Title: beta-Guanidinopropionic acid

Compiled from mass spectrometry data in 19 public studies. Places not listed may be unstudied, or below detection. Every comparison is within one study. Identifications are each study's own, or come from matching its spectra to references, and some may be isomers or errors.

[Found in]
- feces (Homo sapiens); 3 studies
- urine (Homo sapiens); 2 studies
- cecal contents (Mus musculus); 2 studies
- feces (Mus musculus); 2 studies
- feces (microbial community with Homo sapiens); 2 studies
- edible part (Allium cepa); 1 study
- edible part (Allium sativum); 1 study
- edible part (Cicer arietinum); 1 study
- edible part (Daucus carota); 1 study
- edible part (Fragaria x ananassa); 1 study
- edible part (Glycine max); 1 study
- liver (Homo sapiens); 1 study
- blood plasma (Homo sapiens); 1 study
- thyroid (Homo sapiens); 1 study
- fallopian tube epithelial cells (Homo sapiens); 1 study
- ovarian cancer cells (Homo sapiens); 1 study
- cecal contents (Mus musculus with Clostridioides difficile); 1 study
- cecum (Mus musculus); 1 study
- cultured kidney cells (Mus musculus); 1 study
- colon mucosa (Mus musculus); 1 study
- edible part (Ocimum basilicum); 1 study
- edible part (Phaseolus vulgaris); 1 study
- edible part (Prunus persica); 1 study
- edible part (Pyrus communis); 1 study
- blood plasma (Rattus norvegicus); 1 study

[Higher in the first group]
- 30 h after C. difficile challenge vs before challenge [cecal content of cefoperazone-treated adult C57BL/6 mice]: 2.4-fold (n=7)
- week 4 vs week 1 after diagnosis [stool of people with primary Clostridioides difficile infection]: 1.7-fold (n=36)
- specific pathogen free microbiota vs germ-free [feces of adult male C57BL/6 mice]: 2.8-fold (n=6)

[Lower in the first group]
- 4-day vegetarian diet vs habitual omnivorous diet [urine of healthy omnivorous adult women]: 3-fold (n=35)